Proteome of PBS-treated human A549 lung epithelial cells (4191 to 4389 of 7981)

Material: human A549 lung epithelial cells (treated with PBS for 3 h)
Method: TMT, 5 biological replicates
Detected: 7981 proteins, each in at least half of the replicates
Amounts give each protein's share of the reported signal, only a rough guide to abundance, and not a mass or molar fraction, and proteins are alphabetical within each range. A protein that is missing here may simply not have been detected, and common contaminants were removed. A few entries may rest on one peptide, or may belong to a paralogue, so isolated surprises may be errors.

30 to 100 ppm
A0MNP5
A2ACE8
A8MXJ6
ACAP2 (Arf-GAP with coiled-coil, ANK repeat and PH domain-containing protein 2)
AEBP2 (Zinc finger protein AEBP2)
AGGF1 (Angiogenic factor with G patch and FHA domains 1)
AP1S1 (AP-1 complex subunit sigma-1A)
APPL2 (DCC-interacting protein 13-beta)
ARFRP1 (ADP-ribosylation factor-related protein 1)
ARL6IP1 (ADP-ribosylation factor-like protein 6-interacting protein 1)
ARL6IP4 (ADP-ribosylation factor-like protein 6-interacting protein 4)
ARMCX3 (Armadillo repeat-containing X-linked protein 3)
ATG7 (Ubiquitin-like modifier-activating enzyme ATG7)
ATN1 (Atrophin-1)
ATP2B4 (Plasma membrane calcium-transporting ATPase 4)
ATXN1L (Ataxin-1-like)
B2RAM5
B3KQN6
B4DFR7
B4E1I3
BCL9 (B-cell CLL/lymphoma 9 protein)
BOLA1 (BolA-like protein 1)
BRMS1 (Breast cancer metastasis-suppressor 1)
C18orf21 (UPF0711 protein C18orf21)
C2CD5 (C2 domain-containing protein 5)
C2orf49 (Ashwin)
CAMK1D (Calcium/calmodulin-dependent protein kinase type 1D)
CAMK2G (Calcium/calmodulin-dependent protein kinase type II subunit gamma)
CD151 (CD151 antigen)
CD63 (CD63 antigen)
CDC25B (M-phase inducer phosphatase 2)
CDC42BPA (Serine/threonine-protein kinase MRCK alpha)
CDKN2AIPNL (CDKN2AIP N-terminal-like protein)
CENPQ (Centromere protein Q)
CEP44 (Centrosomal protein of 44 kDa)
CEP83 (Centrosomal protein of 83 kDa)
CHEK1 (Serine/threonine-protein kinase Chk1)
CHTF18 (Chromosome transmission fidelity protein 18 homolog)
COMMD1 (COMM domain-containing protein 1)
COMMD7 (COMM domain-containing protein 7)
COQ3 (Ubiquinone biosynthesis O-methyltransferase, mitochondrial)
CTU2 (Cytoplasmic tRNA 2-thiolation protein 2)
CWF19L2 (CWF19-like protein 2)
CYBC1 (Cytochrome b-245 chaperone 1)
D3DQA7
DAPK3 (Death-associated protein kinase 3)
DDRGK1 (DDRGK domain-containing protein 1)
DMAC2 (Distal membrane-arm assembly complex protein 2)
DNA2 (DNA replication ATP-dependent helicase/nuclease DNA2)
DOCK10 (Dedicator of cytokinesis protein 10)
DUS1L (tRNA-dihydrouridine(16/17) synthase [NAD(P)(+)]-like)
E9PR17
EDEM3 (ER degradation-enhancing alpha-mannosidase-like protein 3)
EIF4EBP1 (Eukaryotic translation initiation factor 4E-binding protein 1)
ELP3 (Elongator complex protein 3)
EMC3 (ER membrane protein complex subunit 3)
EPC1 (Enhancer of polycomb homolog 1)
EPHA3 (Ephrin type-A receptor 3)
ESCO2 (N-acetyltransferase ESCO2)
EXOC6B (Exocyst complex component 6B)
FAM133B (Protein FAM133B)
FAM169A (Soluble lamin-associated protein of 75 kDa)
FAM98C (Protein FAM98C)
FDX2 (Ferredoxin-2, mitochondrial)
FHIP2A (FHF complex subunit HOOK interacting protein 2A)
FKBPL (FK506-binding protein-like)
FNTB (Protein farnesyltransferase subunit beta)
FOSL2 (Fos-related antigen 2)
FOXJ2 (Forkhead box protein J2)
FRYL (Protein furry homolog-like)
FUT8 (Alpha-(1,6)-fucosyltransferase)
G5E9E2
GALNT1 (Polypeptide N-acetylgalactosaminyltransferase 1)
GLE1 (mRNA export factor GLE1)
GNG11 (Guanine nucleotide-binding protein G(I)/G(S)/G(O) subunit gamma-11)
GON7 (EKC/KEOPS complex subunit GON7)
GTF2A1 (Transcription initiation factor IIA subunit 1)
HABP4 (Intracellular hyaluronan-binding protein 4)
HAVCR1 (Hepatitis A virus cellular receptor 1)
HDAC4 (Histone deacetylase 4)
HEATR5B (HEAT repeat-containing protein 5B)
HMOX1 (Heme oxygenase 1)
HOMER3 (Homer protein homolog 3)
HPCAL1 (Hippocalcin-like protein 1)
HS2ST1 (Heparan sulfate 2-O-sulfotransferase 1)
hsa:11018
hsa:84085
HTT (Huntingtin)
JADE2 (E3 ubiquitin-protein ligase Jade-2)
KIAA1191 (Putative monooxygenase p33MONOX)
KLF16 (Krueppel-like factor 16)
LCOR (Ligand-dependent corepressor)
LIN7A (Protein lin-7 homolog A)
LSM6 (U6 snRNA-associated Sm-like protein LSm6)
MAP1LC3B (Microtubule-associated protein 1 light chain 3 beta)
MAPK9 (Mitogen-activated protein kinase 9)
MED24 (Mediator of RNA polymerase II transcription subunit 24)
MEF2D (Myocyte-specific enhancer factor 2D)
MELTF (Melanotransferrin)
MIER3 (Mesoderm induction early response protein 3)
MIOS (GATOR2 complex protein MIOS)
MIS12 (Protein MIS12 homolog)
MPZL1 (Myelin protein zero-like protein 1)
MRC2 (C-type mannose receptor 2)
MRPS16 (Small ribosomal subunit protein bS16m)
MTA3 (Metastasis-associated protein MTA3)
MTG2 (Mitochondrial ribosome-associated GTPase 2)
MTHFSD (Methenyltetrahydrofolate synthase domain-containing protein)
MTIF3 (Translation initiation factor IF-3, mitochondrial)
NCOA6 (Nuclear receptor coactivator 6)
NDUFA8 (NADH dehydrogenase [ubiquinone] 1 alpha subcomplex subunit 8)
NELFCD (Negative elongation factor C/D)
NFIA (Nuclear factor 1 A-type)
NME3 (Nucleoside diphosphate kinase 3)
NOTCH2 (Neurogenic locus notch homolog protein 2)
NPC1 (NPC intracellular cholesterol transporter 1)
NRBF2 (Nuclear receptor-binding factor 2)
NSUN5 (28S rRNA (cytosine-C(5))-methyltransferase)
PDZD11 (PDZ domain-containing protein 11)
PHKB (Phosphorylase b kinase regulatory subunit beta)
PHLDB2 (Pleckstrin homology-like domain family B member 2)
PIN1 (Peptidyl-prolyl cis-trans isomerase NIMA-interacting 1)
PITX1 (Pituitary homeobox 1)
PKP2 (Plakophilin-2)
PMVK (Phosphomevalonate kinase)
POLR3F (DNA-directed RNA polymerase III subunit RPC6)
POTEI (POTE ankyrin domain family member I)
PPCDC (Phosphopantothenoylcysteine decarboxylase)
PPOX (Protoporphyrinogen oxidase)
PPP2CA (Serine/threonine-protein phosphatase 2A catalytic subunit alpha isoform)
PREB (Guanine nucleotide-exchange factor SEC12)
PRPF38B (Pre-mRNA-splicing factor 38B)
PSMB10 (Proteasome subunit beta type-10)
PTCD1 (Pentatricopeptide repeat-containing protein 1, mitochondrial)
PTPN2 (Tyrosine-protein phosphatase non-receptor type 2)
RAB12 (Ras-related protein Rab-12)
RAB5A (Ras-related protein Rab-5A)
RAB9A (Ras-related protein Rab-9A)
RAD51AP1 (RAD51-associated protein 1)
RAMAC (RNA guanine-N7 methyltransferase activating subunit)
RBFOX2 (RNA binding protein fox-1 homolog 2)
RBM45 (RNA-binding protein 45)
RBPJ (Recombining binding protein suppressor of hairless)
RCCD1 (RCC1 domain-containing protein 1)
RELCH (RAB11-binding protein RELCH)
RIOK3 (Serine/threonine-protein kinase RIO3)
RMND1 (Required for meiotic nuclear division protein 1 homolog)
RMND5A (E3 ubiquitin-protein transferase RMND5A)
RNASEL (2-5A-dependent ribonuclease)
RNASET2 (Ribonuclease T2)
RPAIN (RPA-interacting protein)
RPP25L (Ribonuclease P protein subunit p25-like protein)
RPP40 (Ribonuclease P protein subunit p40)
RPS6KA1 (Ribosomal protein S6 kinase alpha-1)
RREB1 (Ras-responsive element-binding protein 1)
RTL8A (Retrotransposon Gag-like protein 8A)
RXRB (Retinoic acid receptor RXR-beta)
SELENOH (Selenoprotein H)
SETX (Probable helicase senataxin)
SH3BP4 (SH3 domain-binding protein 4)
SHARPIN (Sharpin)
SIKE1 (Suppressor of IKBKE 1)
SIPA1 (Signal-induced proliferation-associated protein 1)
SLC25A10 (Mitochondrial dicarboxylate carrier)
SLC35B2 (Adenosine 3'-phospho 5'-phosphosulfate transporter 1)
SLC7A11 (Cystine/glutamate transporter)
SLC7A2 (Cationic amino acid transporter 2)
SMAD5 (Mothers against decapentaplegic homolog 5)
SPINDOC (Spindlin interactor and repressor of chromatin-binding protein)
SS18 (Protein SSXT)
SUMO2 (Small ubiquitin-related modifier 2)
TAF5 (Transcription initiation factor TFIID subunit 5)
TDRD3 (Tudor domain-containing protein 3)
TM9SF2 (Transmembrane 9 superfamily member 2)
TMED4 (Transmembrane emp24 domain-containing protein 4)
TNFRSF10A (Tumor necrosis factor receptor superfamily member 10A)
TRAPPC13 (Trafficking protein particle complex subunit 13)
TRAPPC6B (Trafficking protein particle complex subunit 6B)
TRMT61B (tRNA (adenine(58)-N(1))-methyltransferase, mitochondrial)
TSPAN14 (Tetraspanin-14)
TTC38 (Tetratricopeptide repeat protein 38)
TTI2 (TELO2-interacting protein 2)
TXN2 (Thioredoxin, mitochondrial)
TYW3 (tRNA wybutosine-synthesizing protein 3 homolog)
UAP1L1 (UDP-N-acetylhexosamine pyrophosphorylase-like protein 1)
UBE2E1 (Ubiquitin-conjugating enzyme E2 E1)
UQCRQ (Cytochrome b-c1 complex subunit 8)
URB2 (Unhealthy ribosome biogenesis protein 2 homolog)
USP3 (Ubiquitin carboxyl-terminal hydrolase 3)
VPS13A (Intermembrane lipid transfer protein VPS13A)
WDFY1 (WD repeat and FYVE domain-containing protein 1)
WDR37 (WD repeat-containing protein 37)
WDR48 (WD repeat-containing protein 48)
XPO4 (Exportin-4)
ZBTB10 (Zinc finger and BTB domain-containing protein 10)
ZFYVE19 (Abscission/NoCut checkpoint regulator)
ZMYM4 (Zinc finger MYM-type protein 4)
ZMYND11 (Zinc finger MYND domain-containing protein 11)
ZNF593 (Zinc finger protein 593)